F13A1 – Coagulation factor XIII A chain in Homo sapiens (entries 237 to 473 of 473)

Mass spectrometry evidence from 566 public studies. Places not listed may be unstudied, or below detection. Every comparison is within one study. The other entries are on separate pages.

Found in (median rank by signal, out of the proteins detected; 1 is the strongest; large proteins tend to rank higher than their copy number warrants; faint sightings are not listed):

cerebellum [no. 2300 of 3700 (2 studies, 2200 to 2500)]
endothelial colony forming cells [no. 3500 of 8300 (1 study)]
Huh7 cells [no. 4000 of 11000 (1 study)]
iPSC-derived endothelial cells [no. 3200 of 6700 (1 study)]
CA1 region of hippocampus [no. 2800 of 5300 (1 study)]
kidney endothelial cells [no. 3600 of 8500 (1 study)]
peripheral blood AML blasts [no. 3000 of 5500 (1 study)]
foreskin fibroblasts [no. 2800 of 4800 (1 study)]
premotor cortex [no. 2500 of 3700 (1 study)]
lung endothelial cells [no. 3800 of 8500 (1 study)]
organotypic epidermis [no. 3400 of 6700 (1 study)]
placenta barrier model [no. 3500 of 7000 (1 study)]
hepatocyte spheroids [no. 2500 of 3700 (1 study)]
hippocampus [no. 3100 of 5300 (1 study)]
brain endothelial cells [no. 3900 of 8500 (1 study)]
iPSC-derived dopaminergic neurons [no. 3900 of 8800 (1 study)]
HepG2 cells [no. 3700 of 7500 (2 studies, 1700 to 5600)]
LM2 cells [no. 3600 of 7400 (1 study)]
dermal fibroblasts [no. 3300 of 5800 (4 studies, 920 to 5500)]
mesenchymal stem cells [no. 2900 of 4500 (2 studies, 1600 to 4300)]
Flp-In T-REx 293 cells [no. 4000 of 8300 (1 study)]
aortic endothelial cells [no. 4100 of 8600 (1 study)]
IMR-90 cells [no. 3800 of 7500 (1 study)]
HUVEC [no. 3800 of 7300 (2 studies, 3400 to 4200)]
prostate cancer organoids [no. 3800 of 7100 (1 study)]
THP-1 macrophages [no. 3400 of 5500 (3 studies, 2300 to 4300)]
HFF-1 cells (Homo sapiens with Human betaherpesvirus 5) [no. 3200 of 5100 (1 study)]
RPMI 8226 cells [no. 3200 of 4900 (1 study)]
entorhinal cortex [no. 3200 of 4800 (1 study)]
granulosa cells [no. 3500 of 5700 (1 study)]
temporal cortex [no. 3400 of 5300 (1 study)]
OVCAR-8 cells [no. 3800 of 6600 (1 study)]
MOLM-13 cells [no. 4200 of 7600 (2 studies, 3200 to 5200)]
fibroblasts (Homo sapiens with Human betaherpesvirus 5) [no. 4000 of 6900 (1 study)]
U2OS cells [no. 4600 of 8700 (1 study)]
THP-1 macrophages (Homo sapiens with Vaccinia virus) [no. 4200 of 7200 (1 study)]
SH-SY5Y cells [no. 4700 of 8700 (3 studies, 3800 to 5000)]
osteosarcoma cells [no. 4300 of 7100 (1 study)]
HMy2.C1R cells [no. 4500 of 7700 (1 study)]
K562 cells [no. 4600 of 7900 (2 studies, 4100 to 5000)]
SUM159PT cells [no. 4400 of 7200 (1 study)]
MDA-MB-231 cells [no. 4400 of 6500 (2 studies, 2300 to 6400)]
skin organoid epidermis [no. 4700 of 7100 (1 study)]
TIG-3 cells [no. 4600 of 6700 (1 study)]
valve interstitial cells [no. 5100 of 7600 (1 study)]
MAST109 cells [no. 5500 of 8700 (1 study)]
HT-29 cells [no. 5100 of 7500 (1 study)]
Mast97 cells [no. 5700 of 8700 (1 study)]
T-REx-293 cells [no. 5800 of 8900 (1 study)]
COR-L24 cells [no. 5900 of 8500 (1 study)]

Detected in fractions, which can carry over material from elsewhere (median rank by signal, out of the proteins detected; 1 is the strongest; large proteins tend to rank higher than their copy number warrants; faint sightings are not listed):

myotubes, culture medium [no. 18 of 2500 (1 study)]
platelets, secretome [no. 28 of 1900 (1 study)]
engineered vascular tissue, ECM-enriched extract (guanidine) [no. 79 of 7800 (1 study)]
placenta, culture medium [no. 22 of 360 (1 study)]
platelets, extracellular vesicles [no. 36 of 570 (2 studies, 20 to 52)]
hemodialysis filter membrane eluate, eluate [no. 55 of 1000 (1 study)]
leukocyte- and platelet-rich fibrin, culture medium [no. 58 of 900 (1 study)]
skin, cellular extract [no. 93 of 1500 (1 study)]
breast adipose tissue, extracellular vesicles [no. 120 of 2300 (1 study)]
blood plasma, extracellular vesicles [no. 100 of 930 (10 studies, middle half 90 to 160)]
angular gyrus, sarkosyl-insoluble fraction [no. 220 of 4000 (1 study)]
circulating angiogenic cells, culture medium [no. 120 of 1100 (1 study)]
spinal microtissues, culture medium [no. 120 of 830 (1 study)]
aortic valve, extracellular vesicles [no. 140 of 900 (1 study)]
blood plasma, depleted of abundant proteins [no. 120 of 640 (24 studies, middle half 100 to 150)]
articular cartilage explants, culture medium [no. 110 of 460 (1 study)]
blood plasma, depleted of abundant proteins (Homo sapiens with Salmonella enterica) [no. 95 of 350 (1 study)]
omentum, extracellular matrix [no. 140 of 730 (1 study)]
appendix, lysosome-enriched fraction [no. 250 of 2100 (1 study)]
kidney machine perfusate, depleted of abundant proteins [no. 140 of 600 (1 study)]
blood serum, depleted of abundant proteins [no. 180 of 1100 (2 studies, 91 to 280)]
lung, soluble fraction [no. 270 of 2300 (1 study)]
skin, soluble ECM extract [no. 150 of 700 (1 study)]
placenta, extracellular matrix [no. 200 of 1100 (1 study)]
dermal fibroblasts, extracellular matrix [no. 230 of 1400 (1 study)]
carotid atherosclerotic plaque, extracellular vesicles [no. 200 of 980 (2 studies, 170 to 230)]
breast, extracellular matrix [no. 150 of 540 (1 study)]
iPSC-derived cardiac fibroblast matrix, decellularized extracellular matrix [no. 520 of 5700 (1 study)]
MOLM-14 cells, extracellular vesicles [no. 390 of 2800 (1 study)]
MCF7 cells, extracellular vesicles [no. 230 of 940 (1 study)]
K562 cells, extracellular vesicles [no. 280 of 1200 (1 study)]
brain microvascular endothelial cells, extracellular vesicles [no. 320 of 1500 (1 study)]
lung, insoluble fraction [no. 320 of 1400 (1 study)]
engineered vascular tissue, soluble extract [no. 780 of 8100 (1 study)]
ascites, extracellular vesicles [no. 370 of 1600 (2 studies, 330 to 400)]
aorta, anion exchange late peak [no. 330 of 1200 (1 study)]
aorta, whole extract [no. 450 of 2000 (1 study)]
RPE1 cells, DNA-protein cross-links [no. 480 of 2200 (1 study)]
aorta, heparin cation exchange peak [no. 460 of 1900 (1 study)]
C91/PL cells, virions (Homo sapiens with Human T-lymphotropic virus 1) [no. 490 of 2100 (1 study)]
MHCC97L cells, extracellular vesicles [no. 410 of 1500 (1 study)]
neutrophils, cytosol [no. 440 of 1500 (1 study)]
MIHA cells, extracellular vesicles [no. 480 of 1800 (1 study)]
bronchoalveolar lavage fluid, depleted of abundant proteins [no. 470 of 1700 (1 study)]
metastatic melanoma tissue, extracellular vesicles [no. 920 of 6000 (1 study)]
cerebral cortex, microvessels [no. 1200 of 6100 (1 study)]
NCI-H358 cells in decellularized lung scaffold, extracellular matrix extract (Homo sapiens with Rattus norvegicus) [no. 870 of 3000 (1 study)]
IMR-90 cells, insoluble fraction [no. 1400 of 7300 (1 study)]
retina, RIPA buffer extract [no. 1100 of 4600 (1 study)]
retina, lysis buffer extract [no. 1200 of 4400 (1 study)]

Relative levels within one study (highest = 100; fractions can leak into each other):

thyroid cancer cells 100, haematopoietic and lymphoid cancer cell lines 59, bone cancer cell lines 25, lung cancer cell lines 19, down to esophagus cancer cell lines 12
HCC1569 cells 100, HCC1937 cells 86, BT-549 cells 85, HCC1187 cells 53, down to MCF7 cells 25
BT-20 cells 100, HCC38 cells 59, MDA-MB-157 cells 57, HCC1419 cells 36, down to SUM149PT cells 23
HCC2157 cells 100, HCC1599 cells 21, BT-549 cells 16, MDA-MB-231 cells 15, down to SUM185PE cells 11
Kupffer cells 100, liver sinusoidal endothelial cells 2
epidermis 100, subcutis 49, dermis 25, stratum corneum 7
MM1 cells 100, ML-2 cells 8, HL-60 cells 4, MOLM-13 cells 1, down to OCI-AML2 cells 1
COG-LL-355h cells 100, CCRF-SB cells 71, 380 cells 71, COG-LL-319h cells 70, down to Jurkat cells 5
mature scar 100, lung alveoli 31, fibroblastic foci 13
stromal vascular fraction 100, white adipose tissue 57, adipocytes 4
fractions of aorta: anion exchange late peak 100, anion exchange early peak 70, whole extract 46
fractions of MDA-MB-231 cells: small extracellular vesicles 100, large extracellular vesicles 37, motile vesicles 21, blebbisomes 10

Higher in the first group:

primary B cells isolated from human peripheral blood and cultured | EBV infection (14 days) vs uninfected | 2.7-fold (n=3)
primary B cells isolated from human peripheral blood and cultured | EBV infection (28 days) vs uninfected | 3-fold (n=3)
blood plasma of children | MIS-C fully recovered vs MIS-C acute stage | 2-fold (n=8)
blood plasma fractions of elderly patients after depletion of abundant proteins | activated platelet-rich plasma vs platelet-poor plasma | 2-fold (n=32)
extracellular vesicles isolated from human blood plasma | severe vs mild COVID-19 | 2.1-fold (n=8)
serum from mothers in a mother-infant cohort | 3 months postpartum vs third trimester of pregnancy | 1.9-fold (n=22)
engineered cardiac microtissues from human embryonic stem cell-derived cardiomyocytes and fibroblasts | hESC-macrophage engraftment vs no macrophages, day 3 | quantified only in Macrophage day 3 (n=7)
engineered cardiac microtissues from human embryonic stem cell-derived cardiomyocytes and fibroblasts | hESC-macrophage engraftment vs no macrophages, day 14 | 4.7-fold (n=9)
cerebrospinal fluid from human donors | 0.1% blood spike-in vs no blood | 16-fold (n=4)
cerebrospinal fluid from human donors | 1% blood spike-in vs no blood | 10-fold (n=4)
cerebrospinal fluid from human patients | subarachnoid hemorrhage vs control | 1.9-fold (n=4)
cultured human cells (FamC set) | Torin vs DMSO | 1.6-fold (n=4)
pan-cytokeratin-positive keratinocytes laser-microdissected from FFPE skin biopsies of people | toxic epidermal necrolysis vs healthy skin | quantified only in TEN (n=5)
esophageal biopsies from people | active eosinophilic esophagitis vs controls without active disease | 3.2-fold (n=15)
esophageal biopsies from humans | Barrett's esophagus vs normal esophagus | 3.1-fold (n=5)
human fibroblast cells | Sendai virus (6 h) vs uninfected | 1.4-fold (n=2)
human fibroblast cells | Sendai virus (8 h) vs uninfected | 1.6-fold (n=2)
human foreskin fibroblast line hFF | SBDS siRNA vs AllStars control siRNA, 2 days | 1.4-fold (n=3)
human foreskin fibroblast line hFF | SBDS siRNA vs AllStars control siRNA, 4 days | 1.3-fold (n=3)
human HepG2 cells | PRMT6 knockout vs none, both in JMJD5 knockout cells | 1.9-fold (n=3)
human embryonic stem cell-derived skeletal muscle myotubes (GENEA016 line) differentiated in culture | follistatin vs untreated | 2-fold (n=3)
human HFF-1 foreskin fibroblasts | HCMV infection (72 h) vs mock, in ZAP knockout cells | 1.8-fold (n=4)
human IMR90 lung fibroblasts | replicative senescence vs proliferative | 1.6-fold (n=4)
infrarenal abdominal aorta tissue from human adults | aneurysm tissue without thrombus vs control aorta | 1.6-fold (n=5)
human iPSC-derived endothelial cells vs human induced pluripotent stem cells | iPSC-derived endothelial cells (day 21) vs undifferentiated iPSCs | quantified only in iEC (n=3)
chronically BRAF-inhibitor adapted human K029A melanoma cells | pitavastatin (24 h) vs DMSO, in LacZ-expressing cells | 1.4-fold (n=3)
human K562 chronic myeloid leukemia cells and their imatinib-resistant derivative ImR | imatinib-resistant ImR vs parental K562, both drug-free | 4.1-fold (n=4)
formalin-fixed paraffin-embedded kidney transplant biopsies from patients | T-cell-mediated rejection vs stable graft function control | quantified only in TCMR (n=5, technical repeats)
formalin-fixed paraffin-embedded kidney transplant biopsies from patients | polyomavirus BK nephropathy vs stable graft function control | quantified only in BK nephropathy (n=5, technical repeats)
formalin-fixed paraffin-embedded kidney explant tissue from humans | diabetic kidney disease vs non-diseased kidney | 2-fold (n=5)
immortalized human KM155C25 skeletal muscle satellite cells | differentiation day 1 (24 h) vs proliferating myoblasts (day -1) | 1.4-fold (n=3)
immortalized human KM155C25 skeletal muscle satellite cells | differentiation day 2 (48 h) vs proliferating myoblasts (day -1) | 2.4-fold (n=3)
immortalized human KM155C25 skeletal muscle satellite cells | differentiation day 3 (72 h) vs proliferating myoblasts (day -1) | 4.7-fold (n=3)
immortalized human KM155C25 skeletal muscle satellite cells | differentiation day 4 (96 h) vs proliferating myoblasts (day -1) | 7.1-fold (n=3)
liver tissue from patients with hepatocellular carcinoma | hepatocellular carcinoma tumor vs adjacent non-tumor tissue | 4.5-fold (n=124)
fresh-frozen tumour tissue from patients with liver or bile duct cancers | intrahepatic cholangiocarcinoma on cirrhotic liver vs on normal liver | 5.1-fold (n=8)
formalin-fixed paraffin-embedded liver tissue from patients with hepatocellular carcinoma | lymphocyte-rich hepatocellular carcinoma vs adjacent normal tissue | 2.7-fold (n=13)
RIPA-soluble protein fraction of human liver tissue | severe alcohol-related hepatitis vs healthy liver | 33-fold (n=11)
RIPA-soluble protein fraction of human liver tissue | alcohol-related cirrhosis vs healthy liver | 11-fold (n=11)
RIPA-insoluble protein fraction of human liver tissue | severe alcohol-related hepatitis vs healthy liver | 14-fold (n=11)
human MM.1S multiple myeloma cells | E14 (1 µM, 18 h) vs DMSO | 1.9-fold (n=4)
extracellular vesicles secreted by human MOLM-14 acute myeloid leukemia cells | 100 nM crenolanib vs DMSO control | 1.5-fold (n=3)
extracellular vesicles secreted by human MOLM-14 acute myeloid leukemia cells | 10 nM crenolanib plus 50 nM HPI-1 vs DMSO control | 1.6-fold (n=3)
primary human monocyte-derived macrophages differentiated in vitro from blood CD14+ monocytes | M2a (M-CSF, then IL-4 and IL-13) vs M1 (GM-CSF, then LPS and IFN-γ) | 11-fold (n=4)
primary human monocyte-derived macrophages differentiated in vitro from blood CD14+ monocytes | M2c (M-CSF, then IL-10) vs M1 (GM-CSF, then LPS and IFN-γ) | 14-fold (n=4)
primary human myotubes differentiated in culture from skeletal muscle myoblasts in serum-free medium | IGF1 supplementation vs none, day 9 of differentiation | 1.7-fold (n=4)
primary human myotubes differentiated in culture from skeletal muscle myoblasts in serum-free medium | IGF1 supplementation vs none, day 10 of differentiation | 1.8-fold (n=4)
primary human myotubes differentiated in culture from skeletal muscle myoblasts in serum-free medium | day 10 vs day 1 of differentiation, without IGF1 | 7.7-fold (n=4)
primary human myotubes differentiated in culture from skeletal muscle myoblasts in serum-free medium | day 10 vs day 1 of differentiation, with IGF1 | 14-fold (n=4)
human OCI-Ly7 diffuse large B cell lymphoma cells | EZH2 inhibitor vs DMSO | 1.9-fold (n=4)
human OCI-Ly8 diffuse large B cell lymphoma cells | DOT1L inhibitor vs DMSO | 3.5-fold (n=4)
human OCI-Ly8 diffuse large B cell lymphoma cells | EZH2 inhibitor vs DMSO | 3.7-fold (n=4)
human OCI-Ly8 diffuse large B cell lymphoma cells | DOT1L inhibitor plus EZH2 inhibitor vs DMSO | 11-fold (n=4)
formalin-fixed paraffin-embedded pancreas tissue from people | pancreatic ductal adenocarcinoma vs normal | 3.7-fold (n=9)
human induced pluripotent stem cell-derived retinal pigment epithelium monolayers | 12 h after enzymatic dissociation vs undissociated monolayer | 3.6-fold (n=3)
human induced pluripotent stem cell-derived retinal pigment epithelium monolayers | 48 h after enzymatic dissociation vs undissociated monolayer | 2.2-fold (n=3)
human SU-DHL-6 diffuse large B cell lymphoma cells | EZH2 inhibitor vs DMSO | 1.7-fold (n=4)
human SU-DHL-6 diffuse large B cell lymphoma cells | DOT1L inhibitor plus EZH2 inhibitor vs DMSO | 1.9-fold (n=4)
tears collected with Schirmer strips from adults 3 months after refractive surgery (LASIK or PRK) | persistent eye pain vs no pain 3 months after refractive surgery | 1.5-fold (n=16)
tissue-engineered human veins | reconditioning with whole blood vs decellularized | 4.4-fold (n=15)

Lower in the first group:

migrasomes purified from human 786-O renal carcinoma cells | ITM2B knockdown vs control | 2.2-fold (n=3)
adrenal gland tissue from children | adrenocortical tumour vs normal adrenal tissue | 3.4-fold (n=32)
albumin-depleted amniotic fluid from pregnant women | about 26 weeks vs about 20 weeks of gestation | 1.4-fold (n=7)
albumin-depleted amniotic fluid from pregnant women | about 31-33 weeks vs about 20 weeks of gestation | 2.5-fold (n=7)
albumin-depleted amniotic fluid from pregnant women | about 31-33 weeks vs about 26 weeks of gestation | 1.7-fold (n=7)
Top14 abundant-protein-depleted blood plasma from adult humans | COVID-19 pneumonia vs healthy donors | 1.8-fold (n=10)
blood plasma of children | MIS-C acute stage vs febrile viral infection | 1.6-fold (n=16)
blood plasma of adult humans depleted of 14 abundant proteins | dilated cardiomyopathy vs healthy controls | 1.8-fold (n=25)
blood serum from human donors vs blood plasma from human donors | serum vs plasma | 4.2-fold (n=72)
high-abundance-protein-depleted serum from adult humans | COVID-19 patients vs healthy controls | 1.5-fold (n=7)
serum from human adults | ventilator-associated pneumonia vs healthy controls | 2.3-fold (n=4)
human clear cell renal cell carcinoma (ccRCC) cell line cells | STBD1 siRNA knockdown vs control siRNA | 1.6-fold (n=3)
extracellular vesicles isolated from the interstitium of human colon tissue | colon tumour vs non-tumour mucosa | 2.9-fold (n=10)
formalin-fixed paraffin-embedded tissue from colorectal cancer patients | primary colorectal cancer tumour vs normal colon tissue | 3-fold (n=16)
colon tissue of patients with metastatic colorectal cancer | primary colorectal carcinoma vs normal adjacent mucosa | 18-fold (n=4)
colon tissue from colorectal cancer patients | colorectal cancer tumor vs adjacent normal tissue | 6-fold (n=45)
3D spheroids of primary human hepatocytes | serum-free substitute vs fetal bovine serum at seeding, 2 weeks culture | quantified only in FBS week 2 (n=4)
proliferative early-passage human IMR90 lung fibroblasts | Inflachromene (5 days) vs untreated | 2.7-fold (n=3)
proliferative early-passage human IMR90 lung fibroblasts | serum starvation (0.01% FBS, 1 day) vs complete medium | 2.9-fold (n=3)
human IMR90 lung fibroblasts | 8 uM Bortezomib (4 h) vs untreated, senescent cells | 3.1-fold (n=4)
human induced pluripotent stem cells 201B7 vs human dermal fibroblasts HDF1388 in culture | iPSC 201B7 vs parental dermal fibroblasts | quantified only in Fibroblasts (n=3)
human iPSC-derived microglia-like cells | 1000 nM PTN vs untreated | 1.7-fold (n=4)
fresh-frozen tumour tissue from patients with liver or bile duct cancers | hepatocellular carcinoma vs intrahepatic cholangiocarcinoma on normal liver | 3.7-fold (n=6)
liver tissue of patients with metastatic colorectal cancer vs colon tissue of patients with metastatic colorectal cancer | liver metastasis vs normal adjacent colon mucosa | 9.7-fold (n=4)
surgically resected lung tissue from lung adenocarcinoma patients | lung adenocarcinoma vs matched adjacent normal lung | 1.7-fold (n=22)
early-stage non-small cell lung cancer tumours | large cell neuroendocrine carcinoma vs adenocarcinoma | 1.3-fold (n=10)
monocyte-derived myeloid cells from healthy human blood donors vs monocytes from healthy human blood donors | M1 macrophages vs monocytes | 7.9-fold (n=3)
monocyte-derived myeloid cells from healthy human blood donors vs monocytes from healthy human blood donors | M2 macrophages vs monocytes | 2.5-fold (n=3)
serum-free culture medium of human MDA-MB-231 breast cancer cells | palbociclib (7 days) vs DMSO | 1.8-fold (n=3)
human MDA-MB-231 breast cancer cells | Melbourne Medium vs conventional DMEM, both in 2D culture | 2-fold (n=4)
monocyte-derived myeloid cells from healthy human blood donors | CAF-induced MDSC vs immature dendritic cells | 32-fold (n=3)
human OCI-Ly18 diffuse large B cell lymphoma cells | EZH2 inhibitor vs DMSO | 1.6-fold (n=4)
right ventricular myocardium of human hearts | HFrEF with right ventricular dysfunction vs non-failing donor hearts | 1.7-fold (n=10)
human SK-N-BE2 neuroblastoma cells expressing Cas9 | MPP8 knockout vs non-targeting control | 1.6-fold (n=3)
formalin-fixed paraffin-embedded soft tissue sarcoma tumours from patients | leiomyosarcoma vs undifferentiated pleomorphic sarcoma | 5.3-fold (n=10)
formalin-fixed paraffin-embedded soft tissue sarcoma tumours from patients | synovial sarcoma vs undifferentiated pleomorphic sarcoma | 5.9-fold (n=8)
human U-2 OS osteosarcoma cells | CPSF6 knockdown vs non-silencing control, both at 37 °C | quantified only in control 37 °C (n=4)
human U-2 OS osteosarcoma cells | CPSF6 knockdown vs non-silencing control, both at 39 °C | quantified only in control 39 °C (n=4)
human U-2 OS osteosarcoma cells | 32 °C vs 37 °C in non-silencing control cells | quantified only in control 37 °C (n=4)

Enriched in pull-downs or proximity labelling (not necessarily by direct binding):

human cerebrospinal fluid peptides in the flow-through of mixed-mode anion exchange glycopeptide enrichment | nanoparticle set B enrichment vs no nanoparticles | 4.4-fold (n=2)
engineered vascular tissues (fibrin-based 3D hydrogels) from primary human aortic smooth muscle cells, deglycosylated | guanidine-extracted ECM-enriched fraction vs tissue lysis buffer soluble fraction | 8.8-fold (n=7)
anti-IGF2BP3 or control IgG immunoprecipitates from human HCT116 cells | anti-IGF2BP3 pull-down with RNase wash vs control IgG, DMSO vehicle | 23-fold (n=3)

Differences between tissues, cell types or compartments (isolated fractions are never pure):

Homo sapiens | primary adipocytes vs stromal vascular fraction | 24-fold lower (n=7)
guanidine-HCl extracts of thoracic aortic aneurysm tissue from patients | anion exchange late peak vs protein extract | 2.3-fold higher (n=3)
Homo sapiens ascites | EV-rich SEC fraction vs bulk protein SEC fraction | 3.3-fold higher (n=12)
Homo sapiens | blood outgrowth endothelial cells vs umbilical vein endothelial cells, both untreated | 2.8-fold higher (n=3)
archival FFPE triple-negative breast cancer tissue, laser-microdissected cellular neighborhoods | immune-enriched vs tumor-enriched cellular neighborhood | 26-fold higher (n=4)
cortical brain tissue of healthy adult humans | isolated cerebral vessels vs bulk cortical tissue | 5.9-fold higher (n=4)
Homo sapiens cerebrospinal fluid | extracellular vesicles vs input CSF | 6.1-fold higher (n=2, technical repeats)
Homo sapiens extracellular vesicles | cerebrospinal fluid vs blood plasma, medulloblastoma patients | 6.3-fold lower (n=3)
Homo sapiens | dermal interstitial fluid vs blood plasma | 3.3-fold higher (n=5)
laser-capture microdissected formalin-fixed lung tissue from humans | epithelium overlying fibroblastic foci vs IPF alveoli | 4.7-fold lower (n=11)
Homo sapiens | fibroblastic focus vs adjacent alveoli | 2.2-fold lower (n=6)
laser-capture microdissected formalin-fixed lung tissue from humans | fibroblastic foci vs IPF alveoli | 2.5-fold higher (n=12)
Homo sapiens foreskin fibroblasts | nuclear vs cytoplasmic fraction, mock-infected | quantified only in Nucleus mock (n=3)
Homo sapiens | HUVECs vs iPSCs | quantified only in HUVEC (n=3)
extracellular vesicles from human MDA-MB-231 breast cancer cells | MoVes vs small EVs | 4.1-fold lower (n=3)
Homo sapiens | monocytes vs CD8+ T cells | quantified only in Monocytes (n=4)
Homo sapiens | islets vs exocrine tissue, non-pregnant | 1.8-fold lower (n=6)
Homo sapiens | stroma vs tumor epithelium | 15-fold higher (n=15)
Homo sapiens | red blood cells vs dermal interstitial fluid | 11-fold lower (n=5)
Homo sapiens | skull vs pelvis | 1.5-fold higher (n=15)
Homo sapiens | skull vs vertebra | 1.6-fold higher (n=15)
Homo sapiens | synovial fluid vs blood plasma | 4-fold lower (n=9)

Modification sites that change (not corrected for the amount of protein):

K622 acetylation (P00488): human JJN3 multiple myeloma cells | KANSL2 knockout vs wild type | 3.1-fold lower (n=4)